## Protein content of human 786-O clear cell renal carcinoma cells treated with control siRNA (rows 1–324 of 1623)

786-O is a human clear cell renal cell carcinoma line that lacks functional VHL, so hypoxia-inducible factor 2 alpha is constantly active. Here the cells were transfected with a non-targeting siRNA and serve as the control for knockdown of MAFF. MAFF is a small Maf transcription factor that partners with NRF2 and BACH proteins at antioxidant response elements. Whole-cell lysates were analysed.

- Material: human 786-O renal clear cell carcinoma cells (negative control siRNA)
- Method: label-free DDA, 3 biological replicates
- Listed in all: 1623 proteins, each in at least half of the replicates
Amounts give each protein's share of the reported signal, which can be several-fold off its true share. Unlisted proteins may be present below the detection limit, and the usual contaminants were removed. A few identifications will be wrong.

Rank	Gene name	Accession	Protein name	Amount (ppm)	Seen in
1	VIM	P08670	Vimentin	74000	3/3
2	GAPDH	P04406	Glyceraldehyde-3-phosphate dehydrogenase	45000	3/3
3	ENO1	P06733	Alpha-enolase	39000	3/3
4	AHNAK	Q09666	Neuroblast differentiation-associated protein AHNAK	27000	3/3
5	PPIA	P62937	Peptidyl-prolyl cis-trans isomerase A	17000	3/3
6	EEF2	P13639	Elongation factor 2	16000	3/3
7	ANXA2	H0YMW4	Annexin	15000	3/3
8	MYH9	P35579	Myosin-9	14000	3/3
9	PFN1	P07737	Profilin-1	12000	3/3
10	LDHA	P00338	L-lactate dehydrogenase A chain	11000	3/3
11	HSPD1	P10809	60 kDa heat shock protein, mitochondrial	10000	3/3
12	HSP90AB1	P08238	Heat shock protein HSP 90-beta	10000	3/3
13	PGK1	P00558	Phosphoglycerate kinase 1	9500	3/3
14	ANXA2P2	A6NMY6	Putative annexin A2-like protein	8300	3/3
15	HSPB1	A0A6Q8PGK1	Heat shock protein beta-1	8200	3/3
16	TUBB	P07437	Tubulin beta chain	7900	3/3
17	FLNA	P21333	Filamin-A	7800	3/3
18	ATP5F1B	P06576	ATP synthase F(1) complex subunit beta, mitochondrial	7600	3/3
19	HSP90AA1	P07900	Heat shock protein HSP 90-alpha	7600	3/3
20	PGAM1	P18669	Phosphoglycerate mutase 1	7300	3/3
21	CLTC	Q00610	Clathrin heavy chain 1	7000	3/3
22	TKT	P29401	Transketolase	6500	3/3
23	HSPA5	P11021	Endoplasmic reticulum chaperone BiP	6400	3/3
24	AKR1B1	P15121	Aldo-keto reductase family 1 member B1	6300	3/3
25	LDHB	P07195	L-lactate dehydrogenase B chain	6200	3/3
26	CFL1	E9PK25	Cofilin-1	5900	3/3
27	YWHAZ	P63104	14-3-3 protein zeta/delta	5500	3/3
28	ANXA5	P08758	Annexin A5	5500	3/3
29	S100A11	P31949	Protein S100-A11	5400	3/3
30	CLIC1	O00299	Chloride intracellular channel protein 1	5400	3/3
31	CTSD	A0A1B0GVD5	Cathepsin D	5400	3/3
32	A0A1B0GU92	A0A1B0GU92	Cathepsin D	5300	3/3
33	ANXA1	P04083	Annexin A1	5300	3/3
34	A0A3B3IS95	A0A3B3IS95	L-lactate dehydrogenase	5200	3/3
35	H7C469	H7C469	Cathepsin D	5100	3/3
36	PLEC	Q15149	Plectin	4700	3/3
37	NPM1	A0A7I2YQC0	Nucleophosmin	4400	3/3
38	TPI1	P60174	Triosephosphate isomerase	4300	3/3
39	PGAM4	Q8N0Y7	Probable phosphoglycerate mutase 4	4200	3/3
40	MDH2	P40926	Malate dehydrogenase, mitochondrial	4200	3/3
41	HNRNPK	A0A994J4S7	Heterogeneous nuclear ribonucleoprotein K	4100	3/3
42	CALR	K7EL50	Calreticulin	4000	3/3
43	LGALS1	P09382	Galectin-1	3900	3/3
44	NCL	C9JLB1	Nucleolin	3800	3/3
45	XRCC5	P13010	X-ray repair cross-complementing protein 5	3700	3/3
46	PDIA6	Q15084	Protein disulfide-isomerase A6	3600	3/3
47	ALDOA	P04075	Fructose-bisphosphate aldolase A	3500	3/3
48	MSN	P26038	Moesin	3500	3/3
49	TLN1	Q9Y490	Talin-1	3400	3/3
50	ACTN4	O43707	Alpha-actinin-4	3400	3/3
51	MYL6	G8JLA2	Myosin light chain 6	3300	3/3
52	HSPA9	A0A7I2V2G2	Stress-70 protein, mitochondrial	3200	3/3
53	KPNB1	Q14974	Importin subunit beta-1	3200	3/3
54	TAGLN2	P37802	Transgelin-2	3200	3/3
55	PKM	A0A8V8TNX9	Pyruvate kinase	3100	3/3
56	HSP90AB3P	Q58FF7	Putative heat shock protein HSP 90-beta-3	3100	3/3
57	ATP5F1A	P25705	ATP synthase F(1) complex subunit alpha, mitochondrial	2900	3/3
58	PPIAL4A	Q9Y536	Peptidyl-prolyl cis-trans isomerase A-like 4A	2900	3/3
59	TCP1	P17987	T-complex protein 1 subunit alpha	2800	3/3
60	HNRNPA2B1	P22626	Heterogeneous nuclear ribonucleoproteins A2/B1	2700	3/3
61	RPLP2	P05387	Large ribosomal subunit protein P2	2700	3/3
62	HSP90B1	A0A7P0TAT8	Endoplasmin	2700	3/3
63	NME2	P22392	Nucleoside diphosphate kinase B	2600	3/3
64	NONO	A0A7I2V5Y7	Non-POU domain containing octamer binding	2600	3/3
65	P4HB	A0A7P0TB26	Protein disulfide-isomerase	2600	3/3
66	XRCC6	P12956	X-ray repair cross-complementing protein 6	2500	3/3
67	PDIA3	P30101	Protein disulfide-isomerase A3	2500	3/3
68	EEF1G	P26641	Elongation factor 1-gamma	2500	3/3
69	CCT8	P50990	T-complex protein 1 subunit theta	2500	3/3
70	CCT6A	P40227	T-complex protein 1 subunit zeta	2500	3/3
71	PGAM2	P15259	Phosphoglycerate mutase 2	2500	3/3
72	FASN	P49327	Fatty acid synthase	2400	3/3
73	UBA1	P22314	Ubiquitin-like modifier-activating enzyme 1	2400	3/3
74	GLS	O94925	Glutaminase kidney isoform, mitochondrial	2300	3/3
75	PARK7	Q99497	Parkinson disease protein 7	2300	3/3
76	CCT3	P49368	T-complex protein 1 subunit gamma	2300	3/3
77	PTBP1	A0A7I2V621	Polypyrimidine tract-binding protein 1	2300	3/3
78	RPS3	P23396	Small ribosomal subunit protein uS3	2300	3/3
79	RPSA	A0A8V8TLA4	Small ribosomal subunit protein uS2	2300	3/3
80	DYNC1H1	Q14204	Cytoplasmic dynein 1 heavy chain 1	2300	3/3
81	PRDX1	Q06830	Peroxiredoxin-1	2300	3/3
82	RPS7	P62081	Small ribosomal subunit protein eS7	2200	3/3
83	NME2P1	O60361	Putative nucleoside diphosphate kinase	2200	3/3
84	TXN	P10599	Thioredoxin	2200	3/3
85	EIF5A	P63241	Eukaryotic translation initiation factor 5A-1	2100	3/3
86	HNRNPU	A0A1W2PPS1	Heterogeneous nuclear ribonucleoprotein U	2100	3/3
87	CSE1L	P55060	Exportin-2	2000	3/3
88	KPNA2	P52292	Importin subunit alpha-1	2000	3/3
89	RPLP0	P05388	Large ribosomal subunit protein uL10	2000	3/3
90	EIF4A1	P60842	Eukaryotic initiation factor 4A-I	2000	3/3
91	CLTCL1	P53675	Clathrin heavy chain 2	1900	3/3
92	ACLY	P53396	ATP-citrate synthase	1900	3/3
93	CCT2	P78371	T-complex protein 1 subunit beta	1900	3/3
94	PRDX6	P30041	Peroxiredoxin-6	1900	3/3
95	MVP	Q14764	Major vault protein	1900	3/3
96	RPLP1	P05386	Large ribosomal subunit protein P1	1900	3/3
97	YWHAQ	P27348	14-3-3 protein theta	1900	3/3
98	VDAC1	P21796	Non-selective voltage-gated ion channel VDAC1	1900	3/3
99	ANXA6	P08133	Annexin A6	1800	3/3
100	CAP1	Q01518	Adenylyl cyclase-associated protein 1	1800	3/3
101	VCL	P18206	Vinculin	1800	3/3
102	CCT7	Q99832	T-complex protein 1 subunit eta	1800	3/3
103	HNRNPC	G3V4C1	Heterogeneous nuclear ribonucleoprotein C	1700	3/3
104	CCT4	P50991	T-complex protein 1 subunit delta	1700	3/3
105	STAT1	A0A669KB56	Signal transducer and activator of transcription	1700	3/3
106	FLNB	A0A804HK76	Filamin B	1700	3/3
107	EZR	P15311	Ezrin	1700	3/3
108	SET	A0A0C4DFV9	SET nuclear proto-oncogene	1700	3/3
109	RPS5	M0R0F0	Ribosomal protein S5	1600	3/3
110	NAP1L1	F5H4R6	Nucleosome assembly protein 1 like 1	1600	3/3
111	CANX	A0A7P0TB65	Calnexin	1600	3/3
112	PSME1	Q06323	Proteasome activator complex subunit 1	1500	3/3
113	EIF4H	Q15056	Eukaryotic translation initiation factor 4H	1500	3/3
114	PHB1	P35232	Prohibitin 1	1500	3/3
115	RPSA2	A0A8I5KQE6	Small ribosomal subunit protein uS2B	1500	3/3
116	LRPPRC	A0A804HKI2	Leucine rich pentatricopeptide repeat containing	1500	3/3
117	KRT18	P05783	Keratin, type I cytoskeletal 18	1500	3/3
118	PRDX5	P30044	Peroxiredoxin-5, mitochondrial	1500	3/3
119	YWHAE	P62258	14-3-3 protein epsilon	1500	3/3
120	FSCN1	Q16658	Fascin	1400	3/3
121	SERPINH1	P50454	Serpin H1	1400	3/3
122	H4C1	P62805	Histone H4	1400	3/3
123	IMPDH2	H0Y4R1	Inosine-5'-monophosphate dehydrogenase	1400	3/3
124	HSPA4	P34932	Heat shock 70 kDa protein 4	1400	3/3
125	PSMD2	Q13200	26S proteasome non-ATPase regulatory subunit 2	1400	3/3
126	PHB	C9JW96	Prohibitin	1400	3/3
127	DHX9	Q08211	ATP-dependent RNA helicase A	1300	3/3
128	PFKP	A0A8V8TMY4	ATP-dependent 6-phosphofructokinase	1300	3/3
129	RPLP0P6	Q8NHW5	Putative ribosomal protein uL10-like	1300	3/3
130	GDI2	P50395	Rab GDP dissociation inhibitor beta	1300	3/3
131	CCT5	P48643	T-complex protein 1 subunit epsilon	1300	3/3
132	HSPA8	P11142	Heat shock cognate 71 kDa protein	1300	3/3
133	PPIB	P23284	Peptidyl-prolyl cis-trans isomerase B	1200	3/3
134	PAICS	P22234	Bifunctional phosphoribosylaminoimidazole carboxylase/phosphoribosylaminoimidazole succinocarboxamide synthetase	1200	3/3
135	ACTR3	P61158	Actin-related protein 3	1200	3/3
136	HNRNPM	P52272	Heterogeneous nuclear ribonucleoprotein M	1200	3/3
137	CAPG	P40121	Macrophage-capping protein	1200	3/3
138	TARS1	P26639	Threonine--tRNA ligase 1, cytoplasmic	1200	3/3
139	PSME2	Q9UL46	Proteasome activator complex subunit 2	1200	3/3
140	TALDO1	P37837	Transaldolase	1200	3/3
141	GANAB	Q14697	Neutral alpha-glucosidase AB	1200	3/3
142	H3C15	Q71DI3	Histone H3.2	1100	3/3
143	PRKDC	P78527	DNA-dependent protein kinase catalytic subunit	1100	3/3
144	LMNA	A0A6Q8PFJ0	Lamin A/C	1100	3/3
145	PDIA4	P13667	Protein disulfide-isomerase A4	1100	3/3
146	SOD1	P00441	Superoxide dismutase [Cu-Zn]	1100	3/3
147	ATIC	P31939	Bifunctional purine biosynthesis protein ATIC	1100	3/3
148	RPS4X	P62701	Small ribosomal subunit protein eS4, X isoform	1100	3/3
149	G6PD	P11413	Glucose-6-phosphate 1-dehydrogenase	1100	3/3
150	DPYSL3	Q14195	Dihydropyrimidinase-related protein 3	1100	3/3
151	SND1	Q7KZF4	Staphylococcal nuclease domain-containing protein 1	1100	3/3
152	EIF5AL1	Q6IS14	Eukaryotic translation initiation factor 5A-1-like	1100	3/3
153	HNRNPA1	P09651	Heterogeneous nuclear ribonucleoprotein A1	1100	3/3
154	HNRNPA1L3	A0A2R8Y4L2	Heterogeneous nuclear ribonucleoprotein A1-like 3	1100	3/3
155	SEPTIN2	Q15019	Septin-2	1100	3/3
156	PSAP	P07602	Prosaposin	1100	3/3
157	MAP4	P27816	Microtubule-associated protein 4	1100	3/3
158	PLIN3	O60664	Perilipin-3	1100	3/3
159	COX5A	P20674	Cytochrome c oxidase subunit 5A, mitochondrial	1100	3/3
160	PPP2R1A	C9J9C1	Protein phosphatase 2 scaffold subunit Aalpha	1100	3/3
161	MYL12A	P19105	Myosin regulatory light chain 12A	1000	3/3
162	MATR3	P43243	Matrin-3	1000	3/3
163	SPTAN1	Q13813	Spectrin alpha chain, non-erythrocytic 1	1000	3/3
164	HSP90AB2P	Q58FF8	Putative heat shock protein HSP 90-beta 2	1000	3/3
165	HNRNPA1L2	Q32P51	Heterogeneous nuclear ribonucleoprotein A1-like 2	1000	3/3
166	S100A10	P60903	Protein S100-A10	1000	3/3
167	LASP1	Q14847	LIM and SH3 domain protein 1	1000	3/3
168	TXNDC5	Q8NBS9	Thioredoxin domain-containing protein 5	1000	3/3
169	TGM2	P21980	Protein-glutamine gamma-glutamyltransferase 2	1000	3/3
170	PRDX3	P30048	Thioredoxin-dependent peroxide reductase, mitochondrial	990	3/3
171	GPI	A0A2U3TZU2	Glucose-6-phosphate isomerase	970	3/3
172	ITGB1	H7C4K3	Integrin beta	970	3/3
173	WDR1	O75083	WD repeat-containing protein 1	970	3/3
174	IQGAP1	P46940	Ras GTPase-activating-like protein IQGAP1	960	3/3
175	EIF4B	E7EX17	Eukaryotic translation initiation factor 4B	960	3/3
176	HSPH1	Q92598	Heat shock protein 105 kDa	960	3/3
177	GARS1	A0A6Q8PGA8	Glycine--tRNA ligase	950	3/3
178	ATP1A1	P05023	Sodium/potassium-transporting ATPase subunit alpha-1	940	3/3
179	HNRNPAB	D6RD18	Heterogeneous nuclear ribonucleoprotein A/B	940	3/3
180	RBM3	P98179	RNA-binding protein 3	930	3/3
181	PDLIM1	O00151	PDZ and LIM domain protein 1	920	3/3
182	RPN1	P04843	Dolichyl-diphosphooligosaccharide--protein glycosyltransferase subunit 1	900	3/3
183	CS	B4DJV2	Citrate synthase	900	3/3
184	RNH1	P13489	Ribonuclease inhibitor	890	3/3
185	RPS2	P15880	Small ribosomal subunit protein uS5	890	3/3
186	ACTR2	P61160	Actin-related protein 2	890	3/3
187	EEF1B2	P24534	Elongation factor 1-beta	890	3/3
188	MTHFD1	P11586	C-1-tetrahydrofolate synthase, cytoplasmic	880	3/3
189	PABPC1	H0YAR2	Polyadenylate-binding protein	870	3/3
190	HNRNPD	A0A994J440	Heterogeneous nuclear ribonucleoprotein D	870	3/3
191	STIP1	P31948	Stress-induced-phosphoprotein 1	860	3/3
192	EIF4G1	E7EUU4	Eukaryotic translation initiation factor 4 gamma 1	860	3/3
193	PHB2	Q99623	Prohibitin-2	850	3/3
194	EIF3A	Q14152	Eukaryotic translation initiation factor 3 subunit A	820	3/3
195	EIF3B	P55884	Eukaryotic translation initiation factor 3 subunit B	820	3/3
196	SPTBN1	Q01082	Spectrin beta chain, non-erythrocytic 1	810	3/3
197	CNDP2	Q96KP4	Cytosolic non-specific dipeptidase	810	3/3
198	DDX1	Q92499	ATP-dependent RNA helicase DDX1	800	3/3
199	PGK2	P07205	Phosphoglycerate kinase 2	800	3/3
200	HSD17B10	Q99714	3-hydroxyacyl-CoA dehydrogenase type-2	790	3/3
201	ILF2	B4DY09	Interleukin enhancer binding factor 2	790	3/3
202	HNRNPCL1	O60812	Heterogeneous nuclear ribonucleoprotein C-like 1	780	3/3
203	NCEH1	Q6PIU2	Neutral cholesterol ester hydrolase 1	770	3/3
204	SETSIP	P0DME0	Protein SETSIP	770	3/3
205	RPS17	P08708	Small ribosomal subunit protein eS17	770	3/3
206	CALM2	P0DP24	Calmodulin-2	760	3/3
207	SFPQ	A0A8Q3WMA7	Splicing factor proline and glutamine rich	760	3/3
208	ARHGDIA	J3KTF8	Rho GDP-dissociation inhibitor 1	750	3/3
209	EIF5A2	C9J7B5	Eukaryotic translation initiation factor 5A	750	3/3
210	NACA	A0A7I2V473	Nascent polypeptide associated complex subunit alpha	750	3/3
211	FLNC	Q14315	Filamin-C	750	3/3
212	GLUD1	P00367	Glutamate dehydrogenase 1, mitochondrial	750	3/3
213	CKAP4	Q07065	Cytoskeleton-associated protein 4	740	3/3
214	TXNRD1	Q16881	Thioredoxin reductase 1, cytoplasmic	730	3/3
215	RPL22	P35268	Large ribosomal subunit protein eL22	730	3/3
216	RPL9	P32969	Large ribosomal subunit protein uL6	730	3/3
217	HSP90AB4P	Q58FF6	Putative heat shock protein HSP 90-beta 4	730	3/3
218	YWHAG	P61981	14-3-3 protein gamma	720	3/3
219	SERBP1	Q8NC51	SERPINE1 mRNA-binding protein 1	720	3/3
220	H2AX	P16104	Histone H2AX	720	3/3
221	RPS28	P62857	Small ribosomal subunit protein eS28	720	3/3
222	PSMA2	P25787	Proteasome subunit alpha type-2	710	3/3
223	RPL4	P36578	Large ribosomal subunit protein uL4	690	3/3
224	GART	P22102	Trifunctional purine biosynthetic protein adenosine-3	690	3/3
225	SRSF1	J3KTL2	Serine/arginine-rich splicing factor 1	690	3/3
226	IPO5	H0Y8C6	Importin 5	680	3/3
227	RTN4	Q9NQC3	Reticulon-4	670	3/3
228	TUBB3	Q13509	Tubulin beta-3 chain	670	3/3
229	PCBP1	Q15365	Poly(rC)-binding protein 1	670	3/3
230	EIF6	P56537	Eukaryotic translation initiation factor 6	670	3/3
231	PCNA	P12004	Proliferating cell nuclear antigen	660	3/3
232	TPM3	A0A087WWU8	Tropomyosin 3	660	3/3
233	SOD2	P04179	Superoxide dismutase [Mn], mitochondrial	660	3/3
234	RPL12	P30050	Large ribosomal subunit protein uL11	660	3/3
235	ARF1	A0A8V8TNZ5	ADP-ribosylation factor	660	3/3
236	ARF3	P61204	ADP-ribosylation factor 3	660	3/3
237	FH	P07954	Fumarate hydratase, mitochondrial	650	3/3
238	IPO7	O95373	Importin-7	650	3/3
239	LMNB1	P20700	Lamin-B1	650	3/3
240	VDAC2	A0A0A0MR02	Voltage-dependent anion-selective channel protein 2	650	3/3
241	A0A0B4J269	A0A0B4J269	Tubulin beta-3 chain	640	3/3
242	GFAP	K7EPT8	Glial fibrillary acidic protein	640	3/3
243	RARS1	P54136	Arginine--tRNA ligase, cytoplasmic	640	3/3
244	TUBB6	Q9BUF5	Tubulin beta-6 chain	640	3/3
245	ILF3	Q12906	Interleukin enhancer-binding factor 3	640	3/3
246	RPS15	K7ELC2	40S ribosomal protein S15	630	2/3
247	RPS8	P62241	Small ribosomal subunit protein eS8	630	3/3
248	RAN	B5MDF5	GTP-binding nuclear protein Ran	630	3/3
249	KRT8	P05787	Keratin, type II cytoskeletal 8	630	3/3
250	YWHAB	P31946	14-3-3 protein beta/alpha	630	3/3
251	RUVBL1	Q9Y265	RuvB-like 1	630	3/3
252	PGM1	P36871	Phosphoglucomutase-1	620	3/3
253	RPS12	P25398	Small ribosomal subunit protein eS12	620	3/3
254	ANXA3	P12429	Annexin A3	610	3/3
255	PSMC4	P43686	26S proteasome regulatory subunit 6B	610	3/3
256	PGD	P52209	6-phosphogluconate dehydrogenase, decarboxylating	610	3/3
257	PLS3	P13797	Plastin-3	610	3/3
258	#CONTAM#H-INV:HIT000292931	#CONTAM#H-INV:HIT000292931		610	3/3
259	RPN2	A0A994J5J1	Dolichyl-diphosphooligosaccharide--protein glycosyltransferase subunit 2	600	3/3
260	PSMD1	Q99460	26S proteasome non-ATPase regulatory subunit 1	600	3/3
261	H2AC21	Q8IUE6	Histone H2A type 2-B	600	3/3
262	CAND1	Q86VP6	Cullin-associated NEDD8-dissociated protein 1	590	3/3
263	BLVRA	P53004	Biliverdin reductase A	590	3/3
264	CRYZ	Q08257	Quinone oxidoreductase	590	3/3
265	EIF3F	O00303	Eukaryotic translation initiation factor 3 subunit F	590	3/3
266	MDH1	A0A5K1VW95	Malate dehydrogenase	590	3/3
267	PSMD11	O00231	26S proteasome non-ATPase regulatory subunit 11	580	3/3
268	HPRT1	P00492	Hypoxanthine-guanine phosphoribosyltransferase	580	3/3
269	PSMC2	P35998	26S proteasome regulatory subunit 7	570	3/3
270	RPS18	P62269	Small ribosomal subunit protein uS13	570	3/3
271	RPS3A	P61247	Small ribosomal subunit protein eS1	570	3/3
272	PSMA7	O14818	Proteasome subunit alpha type-7	570	3/3
273	VARS1	P26640	Valine--tRNA ligase	570	3/3
274	RACK1	P63244	Small ribosomal subunit protein RACK1	560	3/3
275	YWHAH	Q04917	14-3-3 protein eta	560	3/3
276	DDOST	A0A0C4DGS1	Dolichyl-diphosphooligosaccharide--protein glycosyltransferase 48 kDa subunit	560	3/3
277	MIF	P14174	Macrophage migration inhibitory factor	550	3/3
278	STMN1	A2A2D0	Stathmin	550	3/3
279	PUF60	H0YEM1	Poly(U)-binding-splicing factor PUF60	550	3/3
280	TFRC	P02786	Transferrin receptor protein 1	550	3/3
281	AKR1B10	O60218	Aldo-keto reductase family 1 member B10	550	3/3
282	COPG1	Q9Y678	Coatomer subunit gamma-1	540	3/3
283	HYOU1	Q9Y4L1	Hypoxia up-regulated protein 1	540	3/3
284	WARS1	P23381	Tryptophan--tRNA ligase, cytoplasmic	540	3/3
285	S100A6	P06703	Protein S100-A6	540	3/3
286	CDC37	Q16543	Hsp90 co-chaperone Cdc37	540	3/3
287	RBMX	H3BT71	RNA binding motif protein X-linked	530	3/3
288	AHCY	P23526	Adenosylhomocysteinase	520	3/3
289	H3C1	P68431	Histone H3.1	520	3/3
290	OLA1	J3KQ32	Obg-like ATPase 1	520	3/3
291	GOT2	P00505	Aspartate aminotransferase, mitochondrial	520	3/3
292	CAPN2	P17655	Calpain-2 catalytic subunit	520	3/3
293	APRT	P07741	Adenine phosphoribosyltransferase	520	3/3
294	GLRX3	O76003	Glutaredoxin-3	520	3/3
295	CNN3	Q15417	Calponin-3	520	3/3
296	PRKCSH	P14314	Glucosidase 2 subunit beta	520	3/3
297	PABPC3	Q9H361	Polyadenylate-binding protein 3	510	3/3
298	TUFM	P49411	Elongation factor Tu, mitochondrial	510	3/3
299	LRRC59	Q96AG4	Leucine-rich repeat-containing protein 59	510	3/3
300	SRSF3	P84103	Serine/arginine-rich splicing factor 3	510	3/3
301	PSMB3	P49720	Proteasome subunit beta type-3	510	3/3
302	CDC42	P60953	Cell division control protein 42 homolog	500	3/3
303	ARCN1	P48444	Coatomer subunit delta	500	3/3
304	CORO1C	Q9ULV4	Coronin-1C	500	3/3
305	PSMA4	H0YL69	Proteasome subunit alpha type	500	3/3
306	PSMA5	P28066	Proteasome subunit alpha type-5	500	3/3
307	NAMPT	P43490	Nicotinamide phosphoribosyltransferase	500	3/3
308	DDX5	J3KTA4	Probable ATP-dependent RNA helicase DDX5	500	3/3
309	SF3B3	Q15393	Splicing factor 3B subunit 3	500	3/3
310	COPB1	P53618	Coatomer subunit beta	500	3/3
311	RPS10	A0A2R8YFH6	Ribosomal protein S10	490	3/3
312	RPL11	P62913	Large ribosomal subunit protein uL5	490	2/3
313	TUBA4A	P68366	Tubulin alpha-4A chain	490	3/3
314	TPT1	Q5W0H4	Translationally-controlled tumor protein	490	3/3
315	G3BP1	A0A7I2V5M7	G3BP stress granule assembly factor 1	490	3/3
316	CACYBP	Q9HB71	Calcyclin-binding protein	490	3/3
317	CAPRIN1	Q14444	Caprin-1	480	3/3
318	PDXK	O00764	Pyridoxal kinase	480	3/3
319	GRSF1	Q12849	G-rich sequence factor 1	480	3/3
320	ATP5PB	P24539	ATP synthase peripheral stalk subunit b, mitochondrial	480	3/3
321	COPB2	H0Y938	Coatomer subunit beta'	480	3/3
322	NSUN2	Q08J23	RNA cytosine C(5)-methyltransferase NSUN2	480	3/3
323	PSMC3	E9PM69	Proteasome 26S subunit, ATPase 3	470	3/3
324	CAPZA1	P52907	F-actin-capping protein subunit alpha-1	470	3/3

Vimentin leads the list, and glycolytic enzymes such as GAPDH, enolase 1, lactate dehydrogenase A, phosphoglycerate kinase 1 and phosphoglycerate mutase 1 are among the most abundant proteins, as expected for a VHL-deficient renal cancer line relying on aerobic glycolysis. Entries such as beta-actin-like protein 2, the elongation factor 1-alpha-like pseudogene product and the annexin A2-like protein probably reflect peptides shared with their abundant parent proteins.